# Triticum aestivum P00068, Cytochrome c

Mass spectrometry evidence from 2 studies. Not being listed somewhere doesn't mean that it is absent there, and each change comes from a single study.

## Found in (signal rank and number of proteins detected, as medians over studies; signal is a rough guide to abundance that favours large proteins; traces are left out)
* leaf	#460 of 4100 (1 study)
* root	#880 of 6100 (1 study)

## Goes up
* drought (20% PEG-6000, 8 days) vs control, in leaves of hydroponically grown wheat seedlings (cultivar Leningradskaya 6): 1.5× (n=3)